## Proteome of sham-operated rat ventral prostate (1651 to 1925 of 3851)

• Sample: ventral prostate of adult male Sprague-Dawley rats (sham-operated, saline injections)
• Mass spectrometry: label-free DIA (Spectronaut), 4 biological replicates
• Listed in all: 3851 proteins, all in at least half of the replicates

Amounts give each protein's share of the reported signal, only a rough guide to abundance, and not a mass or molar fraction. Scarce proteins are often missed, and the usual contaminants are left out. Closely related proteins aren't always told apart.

1651. Tpr – Nucleoprotein TPR: 18 ppm
1652. Uap1l1 – UDP-N-acetylhexosamine pyrophosphorylase-like protein 1: 18 ppm
1653. Api5 – Apoptosis inhibitor 5: 18 ppm
1654. Gnaq – Guanine nucleotide-binding protein G(q) subunit alpha: 18 ppm
1655. Sptb – Spectrin beta chain: 18 ppm
1656. B0BNI6: 18 ppm
1657. Tvp23b – Golgi apparatus membrane protein TVP23 homolog: 18 ppm
1658. Col7a1 – Collagen alpha-1(VII) chain: 18 ppm
1659. Ctnnbl1 – Beta-catenin-like protein 1: 18 ppm
1660. Naglu – Alpha-N-acetylglucosaminidase: 18 ppm
1661. Zyx – Zyxin: 18 ppm
1662. Dpp7 – Dipeptidyl peptidase 2: 18 ppm
1663. Ddx23 – RNA helicase: 18 ppm
1664. Usp39 – Ubiquitin carboxyl-terminal hydrolase 39: 18 ppm
1665. Ephx1 – Epoxide hydrolase 1: 18 ppm
1666. Ptpn11 – Tyrosine-protein phosphatase non-receptor type 11: 18 ppm
1667. Abcf2 – ATP binding cassette subfamily F member 2: 18 ppm
1668. A0A0G2JYA2: 18 ppm
1669. Vwa1 – von Willebrand factor A domain-containing protein 1: 18 ppm
1670. Ndufs5 – NADH dehydrogenase [ubiquinone] iron-sulfur protein 5: 18 ppm
1671. Tspan8 – Tetraspanin: 18 ppm
1672. Eogt – EGF domain-specific O-linked N-acetylglucosamine transferase: 18 ppm
1673. Dctn4 – Dynactin subunit 4: 18 ppm
1674. Drg2 – Developmentally regulated GTP binding protein 2: 18 ppm
1675. Acy1a – Aminoacylase-1A: 18 ppm
1676. Ppp4r1 – Serine/threonine-protein phosphatase 4 regulatory subunit 1: 17 ppm
1677. Xpo7 – Exportin 7: 17 ppm
1678. Htra2 – Serine protease HTRA2, mitochondrial: 17 ppm
1679. Q38PG1 – AHNAK 1: 17 ppm
1680. A0A0G2JTX9: 17 ppm
1681. Apool – MICOS complex subunit: 17 ppm
1682. Yif1b – Protein YIF1B: 17 ppm
1683. Pcyox1 – Prenylcysteine oxidase 1: 17 ppm
1684. Exoc2 – Exocyst complex component 2: 17 ppm
1685. Fahd1 – Oxaloacetate tautomerase FAHD1, mitochondrial: 17 ppm
1686. Ddx19b – RNA helicase: 17 ppm
1687. Fut4 – Fucosyltransferase: 17 ppm
1688. Parp14 – Poly [ADP-ribose] polymerase: 17 ppm
1689. Coro1a – Coronin-1A: 17 ppm
1690. Bgn – Biglycan: 17 ppm
1691. Slc25a29 – Mitochondrial basic amino acids transporter: 17 ppm
1692. Agpat3 – 1-acylglycerol-3-phosphate O-acyltransferase 3: 17 ppm
1693. Septin9 – Septin-9: 17 ppm
1694. Clic3 – Chloride intracellular channel 3: 17 ppm
1695. Ahsa1 – Activator of 90 kDa heat shock protein ATPase homolog 1: 17 ppm
1696. Cpne3 – Copine 3: 17 ppm
1697. Rap1gds1 – Rap1 GTPase-GDP dissociation stimulator 1: 17 ppm
1698. Tor1aip2 – Torsin-1A-interacting protein 2: 17 ppm
1699. Tcerg1 – Transcription elongation regulator 1: 17 ppm
1700. Cpsf6 – Cleavage and polyadenylation specificity factor subunit 6: 17 ppm
1701. Emilin1 – Elastin microfibril interfacer 1: 17 ppm
1702. Gart – Trifunctional purine biosynthetic protein adenosine-3: 17 ppm
1703. Lamtor1 – Ragulator complex protein LAMTOR1: 17 ppm
1704. Esrp1 – Epithelial splicing regulatory protein 1: 17 ppm
1705. Mapre1 – Microtubule-associated protein RP/EB family member 1: 17 ppm
1706. Ccdc47 – PAT complex subunit CCDC47: 17 ppm
1707. Q5M860: 17 ppm
1708. Farp1 – FERM, ARHGEF and pleckstrin domain-containing protein 1: 17 ppm
1709. Nme3 – Nucleoside diphosphate kinase: 17 ppm
1710. Trappc2l – Trafficking protein particle complex subunit 2-like protein: 17 ppm
1711. Amt – Aminomethyltransferase, mitochondrial: 17 ppm
1712. Gyg1 – Glycogenin-1: 17 ppm
1713. Frmd4b – FERM domain containing 4B: 17 ppm
1714. Svs2 – Seminal vesicle secretory protein 2: 17 ppm
1715. B5DFI9: 17 ppm
1716. B1WBY5: 17 ppm
1717. Ro60 – RNA-binding protein RO60: 17 ppm
1718. Ergic3 – Endoplasmic reticulum-Golgi intermediate compartment protein: 17 ppm
1719. Atad1 – Outer mitochondrial transmembrane helix translocase: 17 ppm
1720. Svil – Supervillin: 17 ppm
1721. Entpd2 – Ectonucleoside triphosphate diphosphohydrolase 2: 17 ppm
1722. Sbds – Ribosome maturation protein SBDS: 17 ppm
1723. C5h1orf50 – Similar to human chromosome 1 open reading frame 50: 17 ppm
1724. Pitpna – Phosphatidylinositol transfer protein alpha isoform: 17 ppm
1725. Ndufa8 – NADH dehydrogenase [ubiquinone] 1 alpha subcomplex subunit 8: 16 ppm
1726. LOC120097805 – p58: 16 ppm, detected in 3 of 4
1727. Upf2 – UPF2, regulator of nonsense mediated mRNA decay: 16 ppm
1728. Luc7l2 – RNA-binding protein Luc7-like: 16 ppm
1729. Sf3a3 – Splicing factor 3a, subunit 3: 16 ppm
1730. Shoc2 – Leucine-rich repeat protein SHOC-2: 16 ppm
1731. Vps51 – Vacuolar protein sorting-associated protein 51 homolog: 16 ppm
1732. Tmf1 – TATA element modulatory factor 1: 16 ppm
1733. Cpne1 – Copine-1: 16 ppm
1734. Ostf1 – Osteoclast-stimulating factor 1: 16 ppm
1735. Abi1 – Abl interactor 1: 16 ppm
1736. Aldh1a3 – Retinaldehyde dehydrogenase 3: 16 ppm
1737. Magoh – Protein mago nashi homolog: 16 ppm
1738. Tmtc3 – dolichyl-phosphate-mannose--protein mannosyltransferase: 16 ppm
1739. Cybc1 – Cytochrome b-245 chaperone 1: 16 ppm
1740. Setd3 – Actin-histidine N-methyltransferase: 16 ppm
1741. Ints5 – Integrator complex subunit 5: 16 ppm
1742. Fbln5 – Fibulin-5: 16 ppm
1743. Gclc – Glutamate--cysteine ligase catalytic subunit: 16 ppm
1744. Wasf2 – Wiskott-Aldrich syndrome protein family member: 16 ppm
1745. Rbks – Ribokinase: 16 ppm
1746. Hccs – Holocytochrome c-type synthase: 16 ppm
1747. D4AEG2: 16 ppm
1748. Polr2b – DNA-directed RNA polymerase subunit beta: 16 ppm
1749. Bcl2l13 – Bcl2-like 13: 16 ppm
1750. Ifitm2 – Interferon induced transmembrane protein 3: 16 ppm
1751. Hgs – Hepatocyte growth factor-regulated tyrosine kinase substrate: 16 ppm
1752. Stxbp1 – Syntaxin-binding protein 1: 16 ppm
1753. Mix23 – Protein MIX23: 16 ppm
1754. Slc33a1 – Acetyl-coenzyme A transporter 1: 16 ppm
1755. Hagh – Hydroxyacylglutathione hydrolase, mitochondrial: 16 ppm
1756. Btf3l4 – Transcription factor BTF3: 16 ppm
1757. Nek9 – non-specific serine/threonine protein kinase: 16 ppm
1758. Rhpn2 – Rhophilin-2: 16 ppm
1759. Babam1 – BRISC and BRCA1-A complex member 1: 16 ppm
1760. Nibp – Nibp protein: 16 ppm
1761. Ahcyl2 – Adenosylhomocysteinase-like 2: 16 ppm
1762. Washc4 – WASH complex subunit 4: 16 ppm
1763. Dync1i2 – Cytoplasmic dynein 1 intermediate chain 2: 15 ppm
1764. Apoo – MICOS complex subunit: 15 ppm
1765. Rundc1 – RUN domain containing 1: 15 ppm
1766. Coasy – Bifunctional coenzyme A synthase: 15 ppm
1767. Slc27a1 – long-chain-fatty-acid--CoA ligase: 15 ppm
1768. A0A096MKF4: 15 ppm
1769. Trip12 – E3 ubiquitin-protein ligase TRIP12: 15 ppm
1770. rt1-E – MHC class I RT1.E: 15 ppm
1771. Tns3 – Tensin3: 15 ppm
1772. Mta2 – Metastasis-associated gene family, member 2: 15 ppm
1773. Pitrm1 – Presequence protease, mitochondrial: 15 ppm
1774. Add1 – Alpha-adducin: 15 ppm
1775. Q4QQS7: 15 ppm
1776. Dop1b – DOP1 leucine zipper like protein B: 15 ppm
1777. Gna13 – Guanine nucleotide-binding protein subunit alpha-13: 15 ppm
1778. Q7TP07 – Da1-12: 15 ppm
1779. Fubp3 – Far upstream element binding protein 3: 15 ppm
1780. F1M265: 15 ppm
1781. Trappc1 – Trafficking protein particle complex subunit 1: 15 ppm
1782. Q6P9U0: 15 ppm
1783. Pabpn1 – Polyadenylate-binding protein 2: 15 ppm
1784. Eif4e – Eukaryotic translation initiation factor 4E: 15 ppm
1785. Hyi – Putative hydroxypyruvate isomerase: 15 ppm
1786. Hrg – Histidine-rich glycoprotein: 15 ppm
1787. Agk – Acylglycerol kinase, mitochondrial: 15 ppm
1788. Serpina3n – Serine protease inhibitor A3N: 15 ppm
1789. Acsl3 – Fatty acid CoA ligase Acsl3: 15 ppm
1790. Hnrnpr – Heterogeneous nuclear ribonucleoprotein Q: 15 ppm
1791. Fam91a1 – Fam91a1 protein: 15 ppm
1792. Stx16 – Syntaxin 16: 15 ppm
1793. Aup1 – Lipid droplet-regulating VLDL assembly factor AUP1: 15 ppm, detected in 3 of 4
1794. Flot1 – Flotillin-1: 15 ppm, detected in 3 of 4
1795. Csnk2b – Casein kinase II subunit beta: 15 ppm
1796. Sec62 – Translocation protein SEC62: 15 ppm
1797. Ago2 – Protein argonaute-2: 15 ppm
1798. F1M4Q6: 15 ppm
1799. Mpc2 – Mitochondrial pyruvate carrier 2: 15 ppm
1800. Ddx21 – Nucleolar RNA helicase 2: 15 ppm
1801. F1LNL2: 15 ppm
1802. Acp6 – Acid phosphatase 6, lysophosphatidic: 15 ppm
1803. Hmox2 – Heme oxygenase 2: 15 ppm
1804. Suox – Sulfite oxidase, mitochondrial: 15 ppm
1805. Scamp1 – Secretory carrier-associated membrane protein 1: 15 ppm
1806. Elp3 – Elongator complex protein 3: 15 ppm
1807. Gigyf2 – GRB10 interacting GYF protein 2: 15 ppm
1808. Fah – Fumarylacetoacetase: 15 ppm
1809. Pkn1 – Serine/threonine-protein kinase N1: 15 ppm
1810. Sybu – Syntabulin: 15 ppm
1811. Mapk1 – Mitogen-activated protein kinase 1: 15 ppm
1812. Plcb3 – 1-phosphatidylinositol 4,5-bisphosphate phosphodiesterase: 15 ppm
1813. Cyp2t1 – unspecific monooxygenase: 15 ppm
1814. Farp2 – FERM, ARHGEF and pleckstrin domain-containing protein 2: 15 ppm
1815. Cyrib – Fam49b protein: 15 ppm
1816. Smarcc2 – SWI/SNF related, matrix associated, actin dependent regulator of chromatin, subfamily c, member 2: 15 ppm
1817. Emc7 – Endoplasmic reticulum membrane protein complex subunit 7: 15 ppm
1818. Stat2 – Signal transducer and activator of transcription: 15 ppm
1819. Smchd1 – Structural maintenance of chromosomes flexible hinge domain containing 1: 14 ppm
1820. Dsc2 – Desmocollin 2: 14 ppm
1821. Uba2 – SUMO-activating enzyme subunit 2: 14 ppm
1822. Nceh1 – Neutral cholesterol ester hydrolase 1: 14 ppm
1823. Rab27b – Ras-related protein Rab-27B: 14 ppm
1824. Vapb – Vesicle-associated membrane protein-associated protein B: 14 ppm
1825. Vps39 – VPS39 subunit of HOPS complex: 14 ppm
1826. Faf1 – FAS-associated factor 1: 14 ppm
1827. Prpf31 – U4/U6 small nuclear ribonucleoprotein Prp31: 14 ppm
1828. Atp6v1c1 – V-type proton ATPase subunit C 1: 14 ppm
1829. Sgsm3 – Small G protein signaling modulator 3: 14 ppm
1830. Cdk9 – Cyclin-dependent kinase 9: 14 ppm
1831. Acox3 – Peroxisomal acyl-coenzyme A oxidase 3: 14 ppm
1832. Atp6v0a2 – V-type proton ATPase subunit a: 14 ppm
1833. Cnpy3 – Protein canopy homolog 3: 14 ppm
1834. Zfp185 – Zinc finger protein 185: 14 ppm
1835. Arrdc1 – Arrestin domain-containing protein 1: 14 ppm
1836. Hspa12b – Heat shock protein family A (Hsp70) member 12B: 14 ppm
1837. Cavin2 – Caveolae-associated protein 2: 14 ppm
1838. Flot2 – Flotillin-2: 14 ppm
1839. Npepl1 – Aminopeptidase-like 1: 14 ppm
1840. Dock5 – Dedicator of cytokinesis 5: 14 ppm
1841. Fut9 – 4-galactosyl-N-acetylglucosaminide 3-alpha-L-fucosyltransferase 9: 14 ppm
1842. Itih2 – Inter-alpha-trypsin inhibitor heavy chain 2: 14 ppm
1843. Ugt1a6a – UDP-glucuronosyltransferase: 14 ppm
1844. Thoc2 – THO complex subunit 2: 14 ppm
1845. Ppme1 – Protein phosphatase methylesterase 1: 14 ppm
1846. Dcxr – L-xylulose reductase: 14 ppm
1847. Bclaf1 – BCL2-associated transcription factor 1, isoform CRA_a: 14 ppm
1848. Rtca – RNA 3'-terminal phosphate cyclase: 14 ppm
1849. Prep – Prolyl endopeptidase: 14 ppm
1850. Hectd1 – E3 ubiquitin-protein ligase: 14 ppm
1851. B5DEP2: 14 ppm
1852. Tmco1 – Calcium load-activated calcium channel: 14 ppm
1853. D4A533: 14 ppm
1854. Pi16 – Peptidase inhibitor 16: 14 ppm
1855. Ankfy1 – Rabankyrin-5: 14 ppm
1856. Ngly1 – Peptide-N(4)-(N-acetyl-beta-glucosaminyl)asparagine amidase: 14 ppm
1857. Arfgap1 – ADP-ribosylation factor GTPase-activating protein 1: 13 ppm
1858. Casp8 – Caspase-8: 13 ppm
1859. Lgals7 – Galectin-7: 13 ppm
1860. Parp1 – Poly [ADP-ribose] polymerase 1: 13 ppm
1861. Dhx29 – ATP-dependent RNA helicase DHX29: 13 ppm
1862. Ptcd3 – Small ribosomal subunit protein mS39: 13 ppm
1863. Crot – Peroxisomal carnitine O-octanoyltransferase: 13 ppm
1864. Ppp2r1b – Serine/threonine-protein phosphatase 2A 65 kDa regulatory subunit A beta isoform: 13 ppm
1865. Sun2 – Sad1 and UNC84 domain containing 2: 13 ppm
1866. Lonp2 – Lon protease homolog 2, peroxisomal: 13 ppm
1867. Agps – Alkyldihydroxyacetonephosphate synthase, peroxisomal: 13 ppm
1868. Rpl32 – Large ribosomal subunit protein eL32: 13 ppm
1869. Nup133 – Nuclear pore complex protein Nup133: 13 ppm
1870. Cd48 – CD48 antigen: 13 ppm
1871. Bzw2 – eIF5-mimic protein 1: 13 ppm
1872. Sdcbp – Syntenin-1: 13 ppm
1873. Arhgef1 – Rho guanine nucleotide exchange factor 1: 13 ppm
1874. Galk2 – N-acetylgalactosamine kinase: 13 ppm
1875. Ints4 – Integrator complex subunit 4: 13 ppm
1876. Ei24 – Etoposide-induced protein 2.4 homolog: 13 ppm
1877. Rab29 – Ras-related protein Rab-7L1: 13 ppm
1878. Sardh – Sarcosine dehydrogenase, mitochondrial: 13 ppm
1879. Dhrs7b – Dehydrogenase/reductase SDR family member 7B: 13 ppm
1880. Ckap5 – Cytoskeleton-associated protein 5: 13 ppm
1881. Appl1 – Adaptor protein, phosphotyrosine interacting with PH domain and leucine zipper 1: 13 ppm
1882. Snx5 – Sorting nexin-5: 13 ppm
1883. Arfip2 – Arfaptin-2: 13 ppm
1884. C9 – Complement component C9: 13 ppm
1885. Smarca4 – SWI/SNF-related matrix-associated actin-dependent regulator of chromatin subfamily A member 4: 13 ppm
1886. Sytl5 – Synaptotagmin-like protein 5: 13 ppm
1887. Fam83h – Family with sequence similarity 83, member H: 13 ppm
1888. Pld3 – 5'-3' exonuclease PLD3: 13 ppm
1889. Pofut1 – GDP-fucose protein O-fucosyltransferase 1: 13 ppm
1890. Usp4 – Ubiquitin carboxyl-terminal hydrolase 4: 13 ppm
1891. Abcb7 – Iron-sulfur clusters transporter ABCB7, mitochondrial: 13 ppm
1892. Dap3 – Small ribosomal subunit protein mS29: 13 ppm
1893. D3ZZW1: 13 ppm
1894. Psme4 – Proteasome activator complex subunit 4: 13 ppm
1895. Tjp2 – Tight junction protein 2: 13 ppm
1896. Nfu1 – NFU1 iron-sulfur cluster scaffold homolog, mitochondrial: 13 ppm
1897. Trappc12 – Trafficking protein particle complex subunit 12: 13 ppm
1898. Idh3g – Isocitrate dehydrogenase [NAD] subunit gamma 1, mitochondrial: 13 ppm
1899. Czib – CXXC motif containing zinc binding protein: 13 ppm
1900. Q6IRF8: 13 ppm
1901. Ttc9c – Tetratricopeptide repeat protein 9C: 13 ppm
1902. Bpnt1 – 3'(2'),5'-bisphosphate nucleotidase 1: 13 ppm
1903. Exoc1 – Exocyst complex component 1: 13 ppm
1904. Vcpip1 – Deubiquitinating protein VCPIP1: 13 ppm
1905. Rab33b – small monomeric GTPase: 13 ppm
1906. Sgta – Small glutamine-rich tetratricopeptide repeat-containing protein alpha: 13 ppm
1907. Uba3 – NEDD8-activating enzyme E1 catalytic subunit: 13 ppm
1908. Lman2l – Lectin, mannose-binding 2-like: 12 ppm
1909. Rabgap1 – RAB GTPase activating protein 1: 12 ppm
1910. C10h17orf75 – Similar to human chromosome 17 open reading frame 75: 12 ppm
1911. Maob – Amine oxidase [flavin-containing] B: 12 ppm
1912. Itsn2 – Intersectin 2: 12 ppm
1913. Slc41a1 – Solute carrier family 41 member: 12 ppm
1914. Gstk1 – Glutathione S-transferase kappa 1: 12 ppm
1915. Ythdf3 – YTH domain-containing family protein: 12 ppm
1916. Ppm1h – Protein phosphatase 1H: 12 ppm
1917. Chd4 – Chromodomain-helicase-DNA-binding protein 4: 12 ppm
1918. Ppp3ca – Protein phosphatase 3 catalytic subunit alpha: 12 ppm
1919. Lclat1 – Lysocardiolipin acyltransferase 1: 12 ppm
1920. Tomm34 – Mitochondrial import receptor subunit TOM34: 12 ppm
1921. Nt5c2 – Cytosolic purine 5'-nucleotidase: 12 ppm
1922. Ubl4a – Ubiquitin-like protein 4A: 12 ppm
1923. Cdc5l – Cell division cycle 5-like protein: 12 ppm
1924. Slc30a6 – Zinc transporter 6: 12 ppm
1925. Ica1 – Islet cell autoantigen 1: 12 ppm